Alpha-ketoglutarate dehydrogenase component 4 (KGD4), Bos taurus [P82908]

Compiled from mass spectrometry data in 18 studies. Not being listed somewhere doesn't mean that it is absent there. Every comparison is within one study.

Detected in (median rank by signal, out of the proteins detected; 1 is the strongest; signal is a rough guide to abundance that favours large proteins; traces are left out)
- sperm; rank 380 of 1700 (3 studies, 270 to 520)
- 8-12 cell embryo; rank 400 of 1600 (1 study)
- 4-6 cell embryo; rank 460 of 1600 (1 study)
- oocytes; rank 320 of 700 (2 studies, 300 to 340)
- longissimus thoracis muscle; rank 410 of 600 (1 study)
- embryo; rank 770 of 1700 (1 study)
- granulosa cells; rank 1300 of 4100 (1 study)
- myoblasts; rank 1600 of 4800 (1 study)
- testis; rank 1600 of 4400 (1 study)
- anterior pituitary; rank 1500 of 3800 (1 study)
- kidney; rank 1900 of 5200 (1 study)
- blastocyst; rank 1200 of 2200 (2 studies, 1200 to 1300)
- arcuate nucleus; rank 1800 of 4300 (1 study)
- rumen epithelium; rank 1700 of 3000 (1 study)
- MDBK cells; rank 2000 of 3100 (1 study)
- MDBK cells (Bos taurus with Caprine alphaherpesvirus 1); rank 2000 of 3100 (1 study)

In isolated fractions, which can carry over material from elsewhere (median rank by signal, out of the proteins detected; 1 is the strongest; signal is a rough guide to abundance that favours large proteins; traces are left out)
- heart, mitochondria; rank 130 of 3500 (1 study)